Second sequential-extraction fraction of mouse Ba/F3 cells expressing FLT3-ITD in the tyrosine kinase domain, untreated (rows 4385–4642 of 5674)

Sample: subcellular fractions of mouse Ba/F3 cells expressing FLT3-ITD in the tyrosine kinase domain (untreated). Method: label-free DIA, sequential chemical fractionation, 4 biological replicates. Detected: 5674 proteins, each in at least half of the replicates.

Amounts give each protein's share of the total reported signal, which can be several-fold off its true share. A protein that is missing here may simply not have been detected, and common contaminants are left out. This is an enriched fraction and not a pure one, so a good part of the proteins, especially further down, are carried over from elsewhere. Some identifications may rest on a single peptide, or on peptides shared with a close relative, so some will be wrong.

Metalloreductase STEAP3 (Steap3): 9.3 ppm; H(+)/Cl(-) exchange transporter 5 (Clcn5): 9.3 ppm, seen in 3 of 4; AT-rich interactive domain-containing protein 5A (Arid5a): 9.2 ppm; Cytokine receptor-like factor 3 (Crlf3): 9.2 ppm; 1810022K09Rik: 9.2 ppm; Vesicle transport protein GOT1B (Golt1b): 9.2 ppm; Methylmalonyl-CoA mutase, mitochondrial (Mmut): 9.2 ppm, seen in 2 of 4; tRNA methyltransferase 10 homolog C (Trmt10c): 9.2 ppm, seen in 3 of 4; Dymeclin (Dym): 9.2 ppm; Adenomatous polyposis coli protein 2 (Apc2): 9.2 ppm, seen in 2 of 4; Arf-GAP with Rho-GAP domain, ANK repeat and PH domain-containing protein 3 (Arap3): 9.2 ppm; Arf-GAP with GTPase, ANK repeat and PH domain-containing protein 2 (Agap2): 9.2 ppm; GDP-mannose 4,6 dehydratase (Gmds): 9.2 ppm.
Choline-phosphate cytidylyltransferase A (Pcyt1a): 9.2 ppm; Vps13d: 9.2 ppm; Ubiquitin carboxyl-terminal hydrolase 32 (Usp32): 9.2 ppm, seen in 3 of 4; Serglycin (Srgn): 9.2 ppm; Integrin beta-3 (Itgb3): 9.2 ppm; Janus kinase and microtubule-interacting protein 3 (Jakmip3): 9.2 ppm, seen in 3 of 4; Hydrocephalus-inducing protein (Hydin): 9.2 ppm; Torsin-1A (Tor1a): 9.2 ppm; Ras-related protein Rab-31 (Rab31): 9.2 ppm; Fbxl18: 9.2 ppm; Zinc finger FYVE domain-containing protein 26 (Zfyve26): 9.1 ppm; E3 ubiquitin-protein ligase UBR1 (Ubr1): 9.1 ppm; GRB2-associated-binding protein 2 (Gab2): 9.1 ppm.
Isobutyryl-CoA dehydrogenase, mitochondrial (Acad8): 9.1 ppm, seen in 3 of 4; Tumor necrosis factor receptor type 1-associated DEATH domain protein (Tradd): 9.1 ppm; Nuclear receptor subfamily 2 group F member 6 (Nr2f6): 9.1 ppm; 1110065P20Rik: 9.1 ppm; Deoxycytidine kinase (Dck): 9.1 ppm; Short coiled-coil protein (Scoc): 9.1 ppm; A-kinase anchor protein 8-like (Akap8l): 9.1 ppm, seen in 3 of 4; Tetratricopeptide repeat protein 14 (Ttc14): 9.1 ppm; Carabin (Tbc1d10c): 9.1 ppm; Interferon-induced very large GTPase 1 (Gvin1): 9.1 ppm; Leucine zipper transcription factor-like protein 1 (Lztfl1): 9 ppm, seen in 3 of 4; Antigen peptide transporter 2 (Tap2): 9 ppm, seen in 2 of 4; MICAL-like protein 1 (Micall1): 9 ppm.
Sentrin-specific protease 7 (Senp7): 9 ppm, seen in 3 of 4; O-phosphoseryl-tRNA(Sec) selenium transferase (Sepsecs): 9 ppm; Glomulin (Glmn): 9 ppm; Cyclin-dependent kinase 14 (Cdk14): 9 ppm, seen in 3 of 4; Tight junction-associated protein 1 (Tjap1): 9 ppm; TBC1 domain family member 10A (Tbc1d10a): 9 ppm; Zfp644: 9 ppm; Serine/threonine-protein kinase WNK1 (Wnk1): 9 ppm; ATP-dependent (S)-NAD(P)H-hydrate dehydratase (Naxd): 9 ppm; RAC-beta serine/threonine-protein kinase (Akt2): 8.9 ppm; 5'-nucleotidase domain-containing protein 1 (Nt5dc1): 8.9 ppm; General transcription factor 3C polypeptide 6 (Gtf3c6): 8.9 ppm; Polymerase delta-interacting protein 2 (Poldip2): 8.9 ppm.
(Lyso)-N-acylphosphatidylethanolamine lipase (Abhd4): 8.9 ppm; Uhrf1bp1: 8.9 ppm; Optineurin (Optn): 8.9 ppm; Centrosomal protein of 41 kDa (Cep41): 8.9 ppm; Probable cytosolic iron-sulfur protein assembly protein CIAO1 (Ciao1): 8.9 ppm; Outer dense fiber protein 2 (Odf2): 8.9 ppm; Long-chain-fatty-acid--CoA ligase 5 (Acsl5): 8.8 ppm, seen in 3 of 4; Adenosine 5'-monophosphoramidase HINT2 (Hint2): 8.8 ppm; Ubiquinone biosynthesis protein COQ4 homolog, mitochondrial (Coq4): 8.8 ppm, seen in 3 of 4; Adenosine 3'-phospho 5'-phosphosulfate transporter 1 (Slc35b2): 8.8 ppm, seen in 3 of 4; Mannose-1-phosphate guanylyltransferase regulatory subunit alpha (Gmppa): 8.8 ppm; Methylglutaconyl-CoA hydratase, mitochondrial (Auh): 8.8 ppm, seen in 3 of 4; Protein-L-isoaspartate O-methyltransferase domain-containing protein 2 (Pcmtd2): 8.8 ppm.
Ubiquitin carboxyl-terminal hydrolase 42 (Usp42): 8.8 ppm, seen in 3 of 4; Protein DOP1A (Dop1a): 8.8 ppm; M-phase phosphoprotein 8 (Mphosph8): 8.8 ppm; Dual specificity protein kinase CLK1 (Clk1): 8.8 ppm; Ankyrin repeat domain-containing protein 27 (Ankrd27): 8.8 ppm; Calmodulin-regulated spectrin-associated protein 1 (Camsap1): 8.8 ppm; Protein GPR107 (Gpr107): 8.8 ppm; Ribonuclease P/MRP protein subunit POP5 (Pop5): 8.8 ppm, seen in 3 of 4; Ras association domain-containing protein 5 (Rassf5): 8.7 ppm; Large ribosomal subunit protein uL18m (Mrpl18): 8.7 ppm, seen in 3 of 4; Histone-lysine N-methyltransferase SETD5 (Setd5): 8.7 ppm, seen in 3 of 4; V-type proton ATPase 116 kDa subunit a 2 (Atp6v0a2): 8.7 ppm; Adenine DNA glycosylase (Mutyh): 8.7 ppm, seen in 3 of 4.
Retinoic acid receptor alpha (Rara): 8.7 ppm; Schlafen family member 5 (Slfn5): 8.7 ppm; Chromodomain-helicase-DNA-binding protein 6 (Chd6): 8.7 ppm; von Hippel-Lindau disease tumor suppressor (Vhl): 8.7 ppm; Asparagine synthetase domain-containing protein 1 (Asnsd1): 8.7 ppm; Zinc finger and BTB domain-containing protein 44 (Zbtb44): 8.6 ppm, seen in 3 of 4; CDK5 regulatory subunit-associated protein 3 (Cdk5rap3): 8.6 ppm; ADP-ribosylation factor-binding protein GGA2 (Gga2): 8.6 ppm; Acyl-CoA dehydrogenase family member 11 (Acad11): 8.6 ppm, seen in 3 of 4; Slc9a3r2: 8.6 ppm; NADP-dependent malic enzyme (Me1): 8.6 ppm; CDK5 regulatory subunit-associated protein 2 (Cdk5rap2): 8.6 ppm; DNA repair and recombination protein RAD54B (Rad54b): 8.6 ppm.
Myeloid leukemia factor 2 (Mlf2): 8.6 ppm; ER membrane protein complex subunit 2 (Emc2): 8.6 ppm, seen in 3 of 4; Inhibitor of nuclear factor kappa-B kinase subunit beta (Ikbkb): 8.6 ppm, seen in 3 of 4; Alpha-1,6-mannosyl-glycoprotein 2-beta-N-acetylglucosaminyltransferase (Mgat2): 8.6 ppm, seen in 3 of 4; A-kinase anchor protein 10, mitochondrial (Akap10): 8.6 ppm; Protein tweety homolog 3 (Ttyh3): 8.6 ppm; Cell cycle checkpoint control protein RAD9A (Rad9a): 8.5 ppm; Mitochondrial disaggregase (Clpb): 8.5 ppm, seen in 3 of 4; LIM domain-containing protein 1 (Limd1): 8.5 ppm; Cystatin-F (Cst7): 8.5 ppm, seen in 3 of 4; Inhibitor of growth protein 2 (Ing2): 8.5 ppm; Small ribosomal subunit protein uS3m (Mrps24): 8.5 ppm, seen in 3 of 4; Large ribosomal subunit protein mL62 (Mrpl58): 8.5 ppm, seen in 3 of 4.
UBX domain-containing protein 6 (Ubxn6): 8.5 ppm; Lysine-specific demethylase 7A (Kdm7a): 8.5 ppm; GATOR2 complex protein WDR59 (Wdr59): 8.5 ppm; Armadillo repeat-containing protein 10 (Armc10): 8.5 ppm; Sacsin (Sacs): 8.5 ppm; Cholesterol side-chain cleavage enzyme, mitochondrial (Cyp11a1): 8.5 ppm, seen in 3 of 4; Actin-related protein 8 (Actr8): 8.5 ppm; Beta-galactosidase-1-like protein (Glb1l): 8.5 ppm; Intraflagellar transport protein 80 homolog (Ift80): 8.5 ppm; Centromere protein U (Cenpu): 8.5 ppm; Geranylgeranyl transferase type-2 subunit alpha (Rabggta): 8.5 ppm, seen in 3 of 4; Putative deoxyribonuclease TATDN3 (Tatdn3): 8.5 ppm; Transcriptional adapter 2-alpha (Tada2a): 8.5 ppm.
N-acetylglucosamine-6-sulfatase (Gns): 8.4 ppm; Macrosialin (Cd68): 8.4 ppm, seen in 2 of 4; Plasma membrane calcium-transporting ATPase 1 (Atp2b1): 8.4 ppm; Liprin-beta-1 (Ppfibp1): 8.4 ppm; Periphilin-1 (Pphln1): 8.4 ppm, seen in 3 of 4; Interferon regulatory factor 9 (Irf9): 8.4 ppm; Ribonuclease 3 (Drosha): 8.4 ppm; tRNA N(3)-cytidine methyltransferase METTL2 (Mettl2): 8.4 ppm; Small subunit processome component 20 homolog (Utp20): 8.4 ppm; Phosphatidylinositol 3-kinase regulatory subunit beta (Pik3r2): 8.4 ppm; Ganglioside-induced differentiation-associated protein 2 (Gdap2): 8.4 ppm; Exopolyphosphatase PRUNE1 (Prune1): 8.4 ppm, seen in 3 of 4; E3 UFM1-protein ligase 1 (Ufl1): 8.4 ppm.
PRELI domain-containing protein 1, mitochondrial (Prelid1): 8.4 ppm, seen in 3 of 4; Trans-Golgi network integral membrane protein 2 (Tgoln2): 8.4 ppm, seen in 3 of 4; Zinc finger protein 507 (Znf507): 8.4 ppm, seen in 3 of 4; SH3KBP1-binding protein 1 (Shkbp1): 8.4 ppm; G-rich sequence factor 1 (Grsf1): 8.4 ppm; Thioredoxin reductase 2, mitochondrial (Txnrd2): 8.4 ppm, seen in 3 of 4; Atlastin-2 (Atl2): 8.4 ppm, seen in 3 of 4; UBX domain-containing protein 4 (Ubxn4): 8.4 ppm, seen in 3 of 4; Zfp871: 8.4 ppm; Alpha-1,3-mannosyl-glycoprotein 2-beta-N-acetylglucosaminyltransferase (Mgat1): 8.3 ppm, seen in 2 of 4; RNA-binding protein 45 (Rbm45): 8.3 ppm; Putative hydroxypyruvate isomerase (Hyi): 8.3 ppm, seen in 3 of 4; Nuclear exosome regulator NRDE2 (Nrde2): 8.3 ppm.
Zinc finger protein 771 (Znf771): 8.3 ppm; Large ribosomal subunit protein bL19m (Mrpl19): 8.3 ppm, seen in 2 of 4; GATOR2 complex protein WDR24 (Wdr24): 8.3 ppm; Oxysterol-binding protein-related protein 1 (Osbpl1a): 8.3 ppm, seen in 3 of 4; CCR4-NOT transcription complex subunit 6 (Cnot6): 8.3 ppm; Histone acetyltransferase KAT2B (Kat2b): 8.3 ppm; Mitochondrial fission factor (Mff): 8.3 ppm, seen in 2 of 4; Cell division cycle-associated 7-like protein (Cdca7l): 8.3 ppm; Phosphatidylinositol 4-kinase beta (Pi4kb): 8.3 ppm; DNA-directed RNA polymerase III subunit RPC7 (Polr3g): 8.3 ppm, seen in 2 of 4; Zinc finger SWIM domain-containing protein 3 (Zswim3): 8.2 ppm, seen in 3 of 4; Box C/D snoRNA protein 1 (Znhit6): 8.2 ppm; Coiled-coil domain-containing protein 92 (Ccdc92): 8.2 ppm.
Nuclear factor of activated T-cells 5 (Nfat5): 8.2 ppm, seen in 3 of 4; Disintegrin and metalloproteinase domain-containing protein 8 (Adam8): 8.2 ppm; X-linked retinitis pigmentosa GTPase regulator (Rpgr): 8.2 ppm; Large ribosomal subunit protein mL44 (Mrpl44): 8.2 ppm, seen in 3 of 4; Coiled-coil domain-containing protein 6 (Ccdc6): 8.2 ppm; E3 ubiquitin-protein ligase TRIM11 (Trim11): 8.2 ppm; Brefeldin A-inhibited guanine nucleotide-exchange protein 1 (Arfgef1): 8.2 ppm; Breast cancer type 2 susceptibility protein homolog (Brca2): 8.2 ppm, seen in 3 of 4; Unconventional myosin-XVIIIa (Myo18a): 8.2 ppm; NADH dehydrogenase [ubiquinone] iron-sulfur protein 6, mitochondrial (Ndufs6): 8.1 ppm, seen in 2 of 4; TBC1 domain family member 13 (Tbc1d13): 8.1 ppm; Histone-lysine N-methyltransferase 2A (Kmt2a): 8.1 ppm, seen in 2 of 4; Homer protein homolog 3 (Homer3): 8.1 ppm.
Ankyrin repeat and SOCS box protein 6 (Asb6): 8.1 ppm; Syntaxin-17 (Stx17): 8.1 ppm; Retinoid-inducible serine carboxypeptidase (Scpep1): 8.1 ppm; Protein phosphatase 1 regulatory subunit 37 (Ppp1r37): 8.1 ppm; Acyl-CoA (8-3)-desaturase (Fads1): 8.1 ppm; Protein MMS22-like (Mms22l): 8.1 ppm; Thiamine-triphosphatase (Thtpa): 8.1 ppm, seen in 2 of 4; Mothers against decapentaplegic homolog 3 (Smad3): 8.1 ppm; Aftiphilin (Aftph): 8.1 ppm; Sphingosine-1-phosphate transporter SPNS2 (Spns2): 8 ppm, seen in 3 of 4; Diphthine methyl ester synthase (Dph5): 8 ppm; Dennd4a: 8 ppm; NFX1-type zinc finger-containing protein 1 (Znfx1): 8 ppm.
UV-stimulated scaffold protein A (Uvssa): 8 ppm; DNA-binding protein RFXANK (Rfxank): 8 ppm; Putative pre-mRNA-splicing factor ATP-dependent RNA helicase DHX32 (Dhx32): 8 ppm; Endonuclease 8-like 3 (Neil3): 8 ppm; MAP kinase-activated protein kinase 2 (Mapkapk2): 8 ppm, seen in 3 of 4; Solute carrier family 12 member 9 (Slc12a9): 8 ppm; mRNA decay activator protein ZFP36L2 (Zfp36l2): 8 ppm; Tonsoku-like protein (Tonsl): 8 ppm; Rab5 GDP/GTP exchange factor (Rabgef1): 8 ppm; Protein GAPT (Gapt): 8 ppm, seen in 3 of 4; Transcription factor NF-E2 45 kDa subunit (Nfe2): 8 ppm; Janus kinase and microtubule-interacting protein 1 (Jakmip1): 7.9 ppm; Katanin p60 ATPase-containing subunit A1 (Katna1): 7.9 ppm.
Protein phosphatase 1M (Ppm1m): 7.9 ppm, seen in 3 of 4; Probable RNA/DNA demethylase ALKBH6 (Alkbh6): 7.9 ppm, seen in 3 of 4; G-protein-signaling modulator 3 (Gpsm3): 7.9 ppm, seen in 3 of 4; E3 ubiquitin-protein ligase TRIM32 (Trim32): 7.9 ppm; FAD synthase (Flad1): 7.9 ppm, seen in 2 of 4; Small ribosomal subunit protein mS31 (Mrps31): 7.9 ppm, seen in 3 of 4; RUN and FYVE domain-containing protein 2 (Rufy2): 7.9 ppm, seen in 3 of 4; Dot1l: 7.9 ppm, seen in 2 of 4; Serine/threonine-protein kinase N3 (Pkn3): 7.9 ppm; Myc proto-oncogene protein (Myc): 7.9 ppm, seen in 3 of 4; (E3-independent) E2 ubiquitin-conjugating enzyme UBE2O (Ube2o): 7.8 ppm; Transcription factor IIIB 90 kDa subunit (Brf1): 7.8 ppm; Mitotic-spindle organizing protein 1 (Mzt1): 7.8 ppm, seen in 2 of 4.
VIP36-like protein (Lman2l): 7.8 ppm; DNA excision repair protein ERCC-6 (Ercc6): 7.8 ppm; TERF1-interacting nuclear factor 2 (Tinf2): 7.8 ppm; Guanine nucleotide exchange factor MSS4 (Rabif): 7.8 ppm, seen in 3 of 4; Biogenesis of lysosome-related organelles complex 1 subunit 2 (Bloc1s2): 7.8 ppm, seen in 2 of 4; UDP-glucose 4-epimerase (Gale): 7.8 ppm, seen in 3 of 4; Ribonuclease P protein subunit p14 (Rpp14): 7.8 ppm; Non-lysosomal glucosylceramidase (Gba2): 7.8 ppm; Zfp444: 7.8 ppm, seen in 3 of 4; Diacylglycerol kinase zeta (Dgkz): 7.7 ppm, seen in 3 of 4; Intercellular adhesion molecule 1 (Icam1): 7.7 ppm; DNA helicase MCM9 (Mcm9): 7.7 ppm; Death effector domain-containing protein (Dedd): 7.7 ppm, seen in 3 of 4.
Endoribonuclease Dicer (Dicer1): 7.7 ppm; CST complex subunit STN1 (Stn1): 7.7 ppm; Nocturnin (Noct): 7.7 ppm, seen in 3 of 4; KxDL motif-containing protein 1 (Kxd1): 7.7 ppm, seen in 2 of 4; Syndetin (Vps50): 7.7 ppm; Adenylate kinase isoenzyme 1 (Ak1): 7.7 ppm; F-box only protein 6 (Fbxo6): 7.7 ppm; Autophagy-related protein 101 (Atg101): 7.7 ppm; Mitogen-activated protein kinase kinase kinase kinase 2 (Map4k2): 7.7 ppm; Large ribosomal subunit protein mL65 (Mrps30): 7.7 ppm, seen in 3 of 4; Tumor necrosis factor receptor superfamily member 26 (Tnfrsf26): 7.7 ppm, seen in 3 of 4; Centrosomal protein of 170 kDa protein B (Cep170b): 7.7 ppm; Sp140: 7.7 ppm, seen in 3 of 4.
Membrane-associated guanylate kinase, WW and PDZ domain-containing protein 3 (Magi3): 7.7 ppm; Succinate dehydrogenase assembly factor 2, mitochondrial (Sdhaf2): 7.7 ppm; Semaphorin-4B (Sema4b): 7.7 ppm; ATP-dependent RNA helicase DHX30 (Dhx30): 7.7 ppm; Herc1: 7.6 ppm; Tetratricopeptide repeat protein 27 (Ttc27): 7.6 ppm, seen in 3 of 4; DNA-directed RNA polymerases I, II, and III subunit RPABC4 (Polr2k): 7.6 ppm; Cilia- and flagella-associated protein 298 (Cfap298): 7.6 ppm; ER membrane protein complex subunit 1 (Emc1): 7.6 ppm; Ubiquitin carboxyl-terminal hydrolase 22 (Usp22): 7.6 ppm; ATP-dependent RNA helicase DDX54 (Ddx54): 7.6 ppm; Transmembrane protein 9B (Tmem9b): 7.6 ppm; Zinc finger protein OZF (Znf146): 7.6 ppm.
Ataxin-3 (Atxn3): 7.6 ppm; THAP domain-containing protein 1 (Thap1): 7.6 ppm; Iron-responsive element-binding protein 2 (Ireb2): 7.6 ppm; DNA-binding protein RFX2 (Rfx2): 7.5 ppm; TBC1 domain family member 22A (Tbc1d22a): 7.5 ppm; SLIT-ROBO Rho GTPase-activating protein 2 (Srgap2): 7.5 ppm; Claspin (Clspn): 7.5 ppm, seen in 2 of 4; Centrosome-associated protein ALMS1 (Alms1): 7.5 ppm, seen in 3 of 4; Proteasome activator complex subunit 4 (Psme4): 7.5 ppm; Secernin-2 (Scrn2): 7.5 ppm; Serine/threonine-protein kinase A-Raf (Araf): 7.5 ppm.